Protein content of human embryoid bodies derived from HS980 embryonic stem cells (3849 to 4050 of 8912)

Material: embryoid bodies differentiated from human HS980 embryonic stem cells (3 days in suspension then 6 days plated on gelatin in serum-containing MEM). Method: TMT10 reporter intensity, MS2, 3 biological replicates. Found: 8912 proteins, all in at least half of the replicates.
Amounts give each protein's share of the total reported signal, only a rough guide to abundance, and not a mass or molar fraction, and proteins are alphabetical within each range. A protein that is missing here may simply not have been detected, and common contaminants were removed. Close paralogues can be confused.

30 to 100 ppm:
AMOTL2 (Angiomotin-like protein 2)
ARHGEF5 (Rho guanine nucleotide exchange factor 5)
ARL6IP4 (ADP-ribosylation factor-like protein 6-interacting protein 4)
ARL6IP5 (PRA1 family protein 3)
ARMC8 (Armadillo repeat-containing protein 8)
ARSA (Arylsulfatase A)
ASCC2 (Activating signal cointegrator 1 complex subunit 2)
ATP5MC2/ATP5MC1/ATP5MC3 (ATP synthase F(0) complex subunit C2, mitochondrial)
ATP5PF (ATP synthase peripheral stalk subunit F6, mitochondrial)
ATXN7L3B (Ataxin-7-like protein 3B)
B4DLN1 (Mitochondrial dicarboxylate carrier)
BABAM1 (BRISC and BRCA1-A complex member 1)
BCL10 (B-cell lymphoma/leukemia 10)
C11orf54 (Ester hydrolase C11orf54)
CA12 (Carbonic anhydrase 12)
CAAP1 (Caspase activity and apoptosis inhibitor 1)
CALCOCO1 (Calcium-binding and coiled-coil domain-containing protein 1)
CARS2 (Probable cysteine--tRNA ligase, mitochondrial)
CASKIN2 (Caskin-2)
CAV1 (Caveolin-1)
CBR3 (Carbonyl reductase [NADPH] 3)
CD109 (CD109 antigen)
CDCA2 (Cell division cycle-associated protein 2)
CDK17 (Cyclin-dependent kinase 17)
CDK5 (Cyclin-dependent kinase 5)
CEP192 (Centrosomal protein of 192 kDa)
CHMP3 (Charged multivesicular body protein 3)
CHUK (Inhibitor of nuclear factor kappa-B kinase subunit alpha)
CHURC1-FNTB (Protein farnesyltransferase subunit beta)
CISD2 (CDGSH iron-sulfur domain-containing protein 2)
CLCN5 (H(+)/Cl(-) exchange transporter 5)
CMBL (Carboxymethylenebutenolidase homolog)
COA3 (Cytochrome c oxidase assembly factor 3 homolog, mitochondrial)
COMMD6 (COMM domain-containing protein 6)
COQ5 (2-methoxy-6-polyprenyl-1,4-benzoquinol methylase, mitochondrial)
COQ8B (Atypical kinase COQ8B, mitochondrial)
CRIP2 (Cysteine-rich protein 2)
CST3 (Cystatin-C)
CXXC1 (CXXC-type zinc finger protein 1)
DGKA (Diacylglycerol kinase alpha)
DHRS7B (Dehydrogenase/reductase SDR family member 7B)
DIP2A (Disco-interacting protein 2 homolog A)
DNAJC1 (DnaJ homolog subfamily C member 1)
DRAP1 (Dr1-associated corepressor)
DTL (Denticleless protein homolog)
DVL3 (Segment polarity protein dishevelled homolog DVL-3)
EFHD1 (EF-hand domain-containing protein D1)
EGLN1 (Egl nine homolog 1)
EIF4E2 (Eukaryotic translation initiation factor 4E type 2)
ELMO2 (Engulfment and cell motility protein 2)
EMB (Embigin)
ENOPH1 (Enolase-phosphatase E1)
ERI1 (3'-5' exoribonuclease 1)
EXOSC3 (Exosome complex component RRP40)
EXOSC4 (Exosome complex component RRP41)
FABP7 (Fatty acid-binding protein, brain)
FAM91A1 (Protein FAM91A1)
FECH (Ferrochelatase, mitochondrial)
FGD6 (FYVE, RhoGEF and PH domain-containing protein 6)
FKBP7 (Peptidyl-prolyl cis-trans isomerase FKBP7)
FLCN (Folliculin)
FN3K (Fructosamine-3-kinase)
FNBP4 (Formin-binding protein 4)
FSD1 (Fibronectin type III and SPRY domain-containing protein 1)
FUNDC2 (FUN14 domain-containing protein 2)
FYCO1 (FYVE and coiled-coil domain-containing protein 1)
FYTTD1 (UAP56-interacting factor)
GAB2 (GRB2-associated-binding protein 2)
GATB (Glutamyl-tRNA(Gln) amidotransferase subunit B, mitochondrial)
GDF15 (Growth/differentiation factor 15)
GNAQ (Guanine nucleotide-binding protein G(q) subunit alpha)
GPALPP1 (GPALPP motifs-containing protein 1)
GPRIN1 (G protein-regulated inducer of neurite outgrowth 1)
GREB1L (GREB1-like protein)
GUK1 (Guanylate kinase)
HDHD2 (Haloacid dehalogenase-like hydrolase domain-containing protein 2)
HPS3 (BLOC-2 complex member HPS3)
HYPK (Huntingtin-interacting protein K)
IPO8 (Importin-8)
IQSEC1 (IQ motif and SEC7 domain-containing protein 1)
KDM3A (Lysine-specific demethylase 3A)
KNL1 (Outer kinetochore KNL1 complex subunit KNL1)
L2HGDH (L-2-hydroxyglutarate dehydrogenase, mitochondrial)
LANCL2 (LanC-like protein 2)
LRRC8A (Volume-regulated anion channel subunit LRRC8A)
LSM1 (U6 snRNA-associated Sm-like protein LSm1)
MAN1A1 (Mannosyl-oligosaccharide 1,2-alpha-mannosidase IA)
MARK3 (MAP/microtubule affinity-regulating kinase 3)
MED18 (Mediator of RNA polymerase II transcription subunit 18)
MEX3A (RNA-binding protein MEX3A)
MICOS13 (MICOS complex subunit MIC13)
MKRN2 (E3 ubiquitin-protein ligase makorin-2)
MPG (DNA-3-methyladenine glycosylase)
MPI (Mannose-6-phosphate isomerase)
MRPL47 (Large ribosomal subunit protein uL29m)
MRPL50 (Large ribosomal subunit protein mL50)
MTMR12 (Myotubularin-related protein 12)
MYL9 (Myosin regulatory light polypeptide 9)
NCK1 (SH2/SH3 adapter protein NCK1)
NCOA3 (Nuclear receptor coactivator 3)
NDUFA12 (NADH dehydrogenase [ubiquinone] 1 alpha subcomplex subunit 12)
NDUFA6 (NADH dehydrogenase [ubiquinone] 1 alpha subcomplex subunit 6)
NDUFAF2 (NADH dehydrogenase [ubiquinone] 1 alpha subcomplex assembly factor 2)
NDUFB4 (NADH dehydrogenase [ubiquinone] 1 beta subcomplex subunit 4)
NDUFS4 (NADH dehydrogenase [ubiquinone] iron-sulfur protein 4, mitochondrial)
NEO1 (Neogenin)
NFS1 (Cysteine desulfurase)
NHP2 (H/ACA ribonucleoprotein complex subunit 2)
NIBAN1 (Protein Niban 1)
NIPSNAP2 (Protein NipSnap homolog 2)
NNMT (Nicotinamide N-methyltransferase)
NOPCHAP1 (NOP protein chaperone 1)
NSMCE2 (E3 SUMO-protein ligase NSE2)
NT5E (5'-nucleotidase)
NUDCD3 (NudC domain-containing protein 3)
OGFR (Opioid growth factor receptor)
PAAF1 (Proteasomal ATPase-associated factor 1)
PALM (Paralemmin-1)
PALM3 (Paralemmin-3)
PCNT (Pericentrin)
PCOLCE (Procollagen C-endopeptidase enhancer 1)
PDXK (Pyridoxal kinase)
PDZD11 (PDZ domain-containing protein 11)
PFDN5 (Prefoldin subunit 5)
PHACTR4 (Phosphatase and actin regulator 4)
PHF10 (PHD finger protein 10)
PHF23 (PHD finger protein 23)
PHLDA1 (Pleckstrin homology-like domain family A member 1)
PHRF1 (PHD and RING finger domain-containing protein 1)
POLR1F (DNA-directed RNA polymerase I subunit RPA43)
POP4 (Ribonuclease P protein subunit p29)
PPFIBP2 (Liprin-beta-2)
PRUNE1 (Exopolyphosphatase PRUNE1)
PTBP3 (Polypyrimidine tract-binding protein 3)
PTGIS (Prostacyclin synthase)
PTMS (Parathymosin)
PURB (Transcriptional regulator protein Pur-beta)
RAB11FIP4 (Rab11 family-interacting protein 4)
RALGAPA2 (Ral GTPase-activating protein subunit alpha-2)
RAPGEF1 (Rap guanine nucleotide exchange factor 1)
RBX1 (E3 ubiquitin-protein ligase RBX1)
RECQL5 (ATP-dependent DNA helicase Q5)
RFTN1 (Raftlin)
ROR2 (Tyrosine-protein kinase transmembrane receptor ROR2)
RPE (Ribulose-phosphate 3-epimerase)
RPF1 (Ribosome production factor 1)
RTL8A/RTL8C/RTL8B (Retrotransposon Gag-like protein 8A)
SALL2 (Sal-like protein 2)
SAP30 (Histone deacetylase complex subunit SAP30)
SBF1 (Myotubularin-related protein 5)
SCAF4 (SR-related and CTD-associated factor 4)
SCAMP3 (Secretory carrier-associated membrane protein 3)
SCML2 (Sex comb on midleg-like protein 2)
SDC4 (Syndecan-4)
SELENON (Selenoprotein N)
SEPTIN6 (Septin-6)
SERPINE2 (Glia-derived nexin)
SHANK2 (SH3 and multiple ankyrin repeat domains protein 2)
SHPK (Sedoheptulokinase)
SKA1 (SKA complex subunit 1)
SLC16A3 (Monocarboxylate transporter 4)
SLC27A4 (Long-chain fatty acid transport protein 4)
SLC30A1 (Proton-coupled zinc antiporter SLC30A1)
SOWAHC (Ankyrin repeat domain-containing protein SOWAHC)
SPC24 (Kinetochore protein Spc24)
SPG7 (Mitochondrial inner membrane m-AAA protease component paraplegin)
STEEP1 (STING ER exit protein)
STX6 (Syntaxin-6)
SUGP1 (SURP and G-patch domain-containing protein 1)
SUMF2 (Inactive C-alpha-formylglycine-generating enzyme 2)
TAF6 (Transcription initiation factor TFIID subunit 6)
TAMM41 (Phosphatidate cytidylyltransferase, mitochondrial)
TAX1BP3 (Tax1-binding protein 3)
TFB2M (Dimethyladenosine transferase 2, mitochondrial)
TFCP2 (Alpha-globin transcription factor CP2)
TIMM8B (Mitochondrial import inner membrane translocase subunit Tim8 B)
TLK2 (Serine/threonine-protein kinase tousled-like 2)
TMED9 (Transmembrane emp24 domain-containing protein 9)
TOPBP1 (DNA topoisomerase 2-binding protein 1)
TOX4 (TOX high mobility group box family member 4)
TRAPPC6B (Trafficking protein particle complex subunit 6B)
TRIM2 (Tripartite motif-containing protein 2)
TRMT2A (tRNA (uracil-5-)-methyltransferase homolog A)
TSC1 (Hamartin)
TTC39C (Tetratricopeptide repeat protein 39C)
TTI1 (TELO2-interacting protein 1 homolog)
UBAC2 (Ubiquitin-associated domain-containing protein 2)
UBE2H (Ubiquitin-conjugating enzyme E2 H)
UGGT2 (UDP-glucose:glycoprotein glucosyltransferase 2)
UNC119B (Protein unc-119 homolog B)
UNK (RING finger protein unkempt homolog)
USP36 (Ubiquitin carboxyl-terminal hydrolase 36)
VIPAS39 (Spermatogenesis-defective protein 39 homolog)
VWA1 (von Willebrand factor A domain-containing protein 1)
WAC (WW domain-containing adapter protein with coiled-coil)
YARS2 (Tyrosine--tRNA ligase, mitochondrial)
ZHX2 (Zinc fingers and homeoboxes protein 2)
ZNF106 (Zinc finger protein 106)
ZNF451 (E3 SUMO-protein ligase ZNF451)
ZNF724 (Zinc finger protein 724)
ZNF837 (Zinc finger protein 837)
ZNF93 (Zinc finger protein 93)